## Homo sapiens AP1S2, AP-1 complex subunit sigma-2 (entries 1 to 188 of 376)

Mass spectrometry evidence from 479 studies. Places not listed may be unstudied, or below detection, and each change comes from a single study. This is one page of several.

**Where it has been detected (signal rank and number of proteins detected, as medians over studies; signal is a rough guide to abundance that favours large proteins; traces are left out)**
LS180 cells [no. 1000 of 11000 (1 study)]
brain organoids (Homo sapiens with Oropouche virus) [no. 820 of 5200 (1 study)]
macrophages [no. 780 of 3600 (2 studies, 480 to 1100)]
intermediate monocytes [no. 960 of 4100 (1 study)]
iPSC-derived dopaminergic neurons [no. 1500 of 8800 (1 study)]
femoral artery [no. 980 of 3600 (1 study)]
pelvis [no. 1300 of 5400 (1 study)]
iPSC-derived midbrain progenitor cells [no. 1500 of 6700 (1 study)]
glioma stem cells [no. 1500 of 7000 (3 studies, 75 to 3600)]
IMR-90 cells [no. 1600 of 7500 (1 study)]
neural stem cells [no. 1800 of 8400 (2 studies, 1500 to 2100)]
drain fluid [no. 750 of 1500 (1 study)]
vertebra [no. 1500 of 5700 (1 study)]
platelets [no. 1200 of 3300 (4 studies, 630 to 1600)]
mobilized peripheral blood CD34+ cells [no. 1900 of 8300 (1 study)]
leukemic stem/progenitor cells [no. 1900 of 7800 (1 study)]
surgical drain fluid [no. 910 of 1700 (1 study)]
teratoma [no. 1300 of 3400 (1 study)]
pluripotent stem cells [no. 1700 of 5600 (1 study)]
neutrophils [no. 1200 of 3100 (4 studies, 1000 to 1900)]
lung tumor [no. 1900 of 6800 (2 studies, 1100 to 2600)]
neuroepithelial stem cells [no. 1300 of 3200 (1 study)]
peripheral blood AML blasts [no. 1700 of 5500 (1 study)]
MNT-1 cells [no. 1800 of 5800 (2 studies, 1100 to 2400)]
OCI-AML3 cells [no. 1300 of 2900 (1 study)]
skull [no. 1700 of 5100 (1 study)]
monocyte-derived macrophages [no. 1700 of 5000 (6 studies, 1300 to 2400)]
MV4-11 cells [no. 1900 of 6700 (5 studies, 1400 to 3400)]
blood neutrophils [no. 1500 of 3900 (8 studies, middle half 1300 to 1700)]
iPSC-derived microglia [no. 1900 of 6500 (3 studies, 1300 to 3900)]
NT2-D1 cells [no. 1700 of 4800 (1 study)]
induced neurons [no. 2100 of 6900 (4 studies, 2100 to 4300)]
iPSC-derived macrophages [no. 1700 of 4500 (4 studies, 1200 to 3300)]
AML blasts [no. 1900 of 5800 (2 studies, 1200 to 2700)]
vertebra bone marrow [no. 1900 of 5400 (1 study)]
low-density neutrophils [no. 1500 of 3200 (1 study)]
Mast97 cells [no. 2400 of 8700 (1 study)]
hepatic progenitor cells [no. 1500 of 3400 (1 study)]
MM.1S cells [no. 2000 of 5900 (7 studies, 1100 to 5600)]
ReN-derived astrocytes [no. 1300 of 2300 (1 study)]
granulosa cells [no. 2000 of 5700 (1 study)]
exocrine pancreas [no. 2200 of 6700 (1 study)]
pelvis bone marrow [no. 2000 of 5500 (1 study)]
blood platelets [no. 1400 of 2600 (4 studies, 1100 to 2800)]
microglia [no. 2300 of 7200 (1 study)]
MAST109 cells [no. 2500 of 8700 (1 study)]
AML cells [no. 2000 of 5400 (2 studies, 2000 to 2100)]
melanoma [no. 2400 of 7300 (3 studies, 930 to 3900)]
MEL202 R625G-DEG cells [no. 2500 of 7900 (1 study)]
monocyte-derived mature dendritic cells (Homo sapiens with Human alphaherpesvirus 1) [no. 1800 of 3900 (1 study)]
OPM-2 cells [no. 2600 of 8100 (1 study)]
THP-1 macrophages [no. 2000 of 4900 (7 studies, 1000 to 4400)]
monocytes [no. 1600 of 3000 (3 studies, 1400 to 1700)]
CD8+ CAR-T cells [no. 2300 of 6400 (1 study)]
medulloblastoma [no. 2600 of 8200 (1 study)]
medulloblastoma tumor [no. 2700 of 8300 (1 study)]
monocyte-derived mature dendritic cells [no. 1800 of 3900 (1 study)]
Flp-In 293 cells [no. 2600 of 7700 (1 study)]
skin fibroblasts [no. 2200 of 5700 (3 studies, 1100 to 5000)]
mature monocyte-derived dendritic cells (Homo sapiens with human herpesvirus 1) [no. 1800 of 3800 (1 study)]
HEK293 Flp-In cells [no. 2800 of 8400 (1 study)]
mature monocyte-derived dendritic cells [no. 1900 of 3800 (1 study)]
tonsil [no. 2100 of 5000 (1 study)]
aortic valve [no. 1900 of 3800 (1 study)]
iPSC-derived midbrain dopaminergic neurons [no. 2500 of 6800 (2 studies, 1400 to 3600)]
THP-1 cells [no. 2000 of 4400 (11 studies, middle half 1500 to 2700)]
chronic lymphocytic leukemia cells [no. 1900 of 4000 (2 studies, 1800 to 2100)]
monocyte-derived mature dendritic cells (Homo sapiens with Human alphaherpesvirus 2) [no. 1900 of 3900 (1 study)]
H460 cells [no. 2500 of 6500 (1 study)]
SW620 cells [no. 2500 of 6800 (3 studies, 1400 to 3400)]
induced hepatocytes [no. 2400 of 5900 (1 study)]
T-REx-293 cells [no. 2600 of 7100 (2 studies, 1900 to 3300)]
iPSC-derived cardiomyocyte differentiation culture [no. 2100 of 4400 (1 study)]
circulating osteoprogenitor cells [no. 1700 of 2900 (1 study)]
substantia nigra [no. 2200 of 5000 (2 studies, 2100 to 2400)]
induced pluripotent stem cells [no. 2800 of 7900 (12 studies, middle half 2500 to 4200)]
skin [no. 2200 of 4700 (1 study)]
LGG275 astrocytoma cells [no. 2300 of 5300 (1 study)]
mature monocyte-derived dendritic cells (Homo sapiens with human herpesvirus 2) [no. 2000 of 3800 (1 study)]
peripheral blood leukemia cells [no. 2400 of 5600 (3 studies, 1900 to 3000)]
temporal cortex [no. 2200 of 4800 (2 studies, 1800 to 2600)]
SK-MEL-28 cells [no. 3300 of 11000 (1 study)]
SK-OV-3 cells [no. 2200 of 4900 (2 studies, 1800 to 2700)]
liver endothelial cells [no. 2900 of 8400 (1 study)]
placental villi (Homo sapiens with Zika virus) [no. 1800 of 3200 (1 study)]
fibroblasts [no. 2200 of 4700 (3 studies, 1900 to 2800)]
KGN cells [no. 2200 of 4600 (2 studies, 2000 to 2400)]
skin mast cells [no. 1800 of 2900 (1 study)]
skeletal muscle [no. 2200 of 4700 (3 studies, 2200 to 2900)]
adipose tissue mast cells [no. 1800 of 3000 (1 study)]
embryonic stem cells [no. 2800 of 7200 (5 studies, 2200 to 4800)]
ARPE-19 cells [no. 2700 of 6600 (2 studies, 1900 to 3500)]
pancreatic islets [no. 2800 of 6900 (1 study)]
cardiac organoids [no. 2400 of 5000 (2 studies, 1500 to 3200)]
gingival crevicular fluid (Homo sapiens with microbial community) [no. 1700 of 2500 (1 study)]
memory T cells [no. 2500 of 5500 (1 study)]
U251 cells [no. 2500 of 5400 (3 studies, 2200 to 2700)]
lymphoma cell lines [no. 3200 of 9100 (1 study)]
cerebellum [no. 2100 of 3800 (2 studies, 1900 to 2300)]
glioblastoma [no. 3100 of 8300 (2 studies, 2000 to 4200)]
placental villi [no. 2000 of 3200 (1 study)]
IGROV1 cells [no. 2500 of 5200 (1 study)]
lung endothelial cells [no. 3200 of 8500 (1 study)]
regulatory T cells [no. 1900 of 3100 (1 study)]
T cells [no. 2300 of 4200 (4 studies, 1800 to 3400)]
glioblastoma stem cells [no. 2000 of 3400 (1 study)]
BT-474 cells [no. 3100 of 8000 (2 studies, 2300 to 4000)]
bladder cancer cell lines [no. 2500 of 4900 (1 study)]
kidney endothelial cells [no. 3300 of 8500 (1 study)]
cerebral organoids [no. 2900 of 6800 (4 studies, 2800 to 3300)]
MelJuSo cells [no. 2900 of 6700 (1 study)]
CD4+ CAR-T cells [no. 2600 of 5100 (1 study)]
3D bone model [no. 2100 of 3300 (1 study)]
bronchoalveolar lavage fluid [no. 2400 of 4600 (1 study)]
brain microvascular endothelial cells [no. 2500 of 4900 (5 studies, 1700 to 4300)]
endothelial cells [no. 2400 of 4300 (1 study)]
sperm [no. 2600 of 5000 (3 studies, 2300 to 2600)]
NCI-H660 cells [no. 3600 of 9500 (1 study)]
KCNR cells [no. 3400 of 8700 (1 study)]
endothelial colony forming cells [no. 3400 of 8300 (1 study)]
Hs 578T cells [no. 2700 of 5500 (1 study)]
TIG-3 cells [no. 3000 of 6700 (1 study)]
cardiac endothelial cells [no. 3400 of 8400 (1 study)]
HAP1 cells [no. 3200 of 7200 (7 studies, 2000 to 4800)]
SW1990 cells [no. 3100 of 7000 (1 study)]
brain endothelial cells [no. 3400 of 8500 (1 study)]
SK-MEL-2 cells [no. 3000 of 6600 (1 study)]
iPSC-derived cardiomyocytes [no. 3000 of 6400 (4 studies, 1400 to 7700)]
ChiPS4 cells [no. 2300 of 3900 (1 study)]
Huh7 cells [no. 3600 of 9000 (4 studies, 1100 to 5500)]
differentiated neurons [no. 2100 of 3200 (1 study)]
HEK293 cells [no. 3200 of 7100 (24 studies, middle half 2600 to 3600)]
peripheral blood mononuclear cells [no. 3000 of 6100 (4 studies, 2400 to 3800)]
iPSC-derived astrocytes [no. 3100 of 6800 (4 studies, 1600 to 4500)]
PC-3 cells [no. 3300 of 7600 (3 studies, 3000 to 5200)]
LP-1 cells [no. 3400 of 8100 (1 study)]
dermal fibroblasts [no. 2900 of 5700 (6 studies, 2100 to 3900)]
cortical organoids [no. 2700 of 4900 (2 studies, 2300 to 3000)]
QBI-293 cells [no. 3200 of 7000 (1 study)]
dermal microvascular endothelial cells [no. 3200 of 6700 (2 studies, 2300 to 4000)]
naive T cells [no. 2900 of 5400 (1 study)]
retinal pigment epithelium [no. 3300 of 7100 (1 study)]
A375R cells [no. 3000 of 5600 (1 study)]
Burkitt lymphoma tumor [no. 2700 of 4900 (1 study)]
1321N1 cells [no. 4100 of 11000 (1 study)]
MDA-MB-231 cells [no. 3100 of 6200 (15 studies, middle half 2800 to 3500)]
AMO-1 cells [no. 2900 of 5300 (1 study)]
hepatocyte-like cells [no. 2300 of 3300 (1 study)]
iPSC-derived neurons [no. 3300 of 6900 (3 studies, 1600 to 5200)]
blood outgrowth endothelial cells [no. 3700 of 8300 (1 study)]
JHOC-5 cells [no. 3300 of 6900 (2 studies, 3200 to 3500)]
HEK293T cells [no. 3200 of 6300 (21 studies, middle half 2600 to 3400)]
RPTEC/TERT1 cells [no. 2600 of 4000 (1 study)]
aortic endothelial cells [no. 3800 of 8600 (1 study)]
A375 cells [no. 3200 of 6200 (10 studies, middle half 2700 to 3800)]
HMC3 cells [no. 3600 of 8100 (2 studies, 2900 to 4400)]
colon [no. 2800 of 4600 (2 studies, 2500 to 3000)]
iPS cells [no. 2700 of 4300 (3 studies, 2200 to 3400)]
U-937 cells [no. 2500 of 3700 (1 study)]
AC16 cells [no. 3300 of 6500 (2 studies, 3100 to 3500)]
astrocytes [no. 2800 of 4800 (2 studies, 2000 to 3700)]
SK-MEL-239 cells [no. 2800 of 4700 (1 study)]
SKOV3-IP1 cells [no. 3300 of 6300 (1 study)]
HFF-1 cells [no. 3300 of 6500 (2 studies, 2200 to 4500)]
HFFF-TERT fibroblasts (Homo sapiens with human cytomegalovirus) [no. 3500 of 7300 (1 study)]
K562 cells [no. 3500 of 7000 (8 studies, middle half 3200 to 4100)]
CD4+ T cells [no. 3600 of 7700 (2 studies, 3200 to 4100)]
iPSC-derived retinal pigment epithelium [no. 3600 of 7600 (1 study)]
breast tumor [no. 2800 of 4600 (1 study)]
iPSC-derived cardioids [no. 2800 of 4600 (1 study)]
foreskin fibroblasts [no. 2900 of 4800 (1 study)]
stem cell-derived cerebral organoids [no. 3200 of 5600 (1 study)]
CD4+CCR6+ T cells [no. 3000 of 5000 (1 study)]
H1299 cells [no. 3700 of 7500 (2 studies, 3100 to 4400)]
WM239A cells [no. 3700 of 7200 (1 study)]
Calu-3 cells (Homo sapiens with Severe acute respiratory syndrome coronavirus 2) [no. 3700 of 7400 (3 studies, 3200 to 3900)]
left ventricle [no. 3500 of 6700 (2 studies, 3300 to 3800)]
SW480 cells [no. 3900 of 8200 (4 studies, 3200 to 4300)]
dental pulp stem cells [no. 2900 of 4400 (1 study)]
LX-2 cells [no. 3700 of 7300 (2 studies, 2300 to 5200)]
pancreatic neuroendocrine neoplasm [no. 3600 of 7000 (1 study)]
HMy2.C1R cells [no. 3800 of 7700 (1 study)]
H9 embryonic stem cells [no. 2900 of 4600 (1 study)]
liver sinusoidal endothelial cells [no. 3600 of 6800 (1 study)]
heart [no. 2800 of 4200 (1 study)]
A549 cells [no. 3900 of 7900 (9 studies, middle half 3500 to 4800)]
germinal vesicle oocytes [no. 3400 of 6000 (1 study)]
SH-SY5Y cells [no. 4200 of 9000 (6 studies, 3700 to 6400)]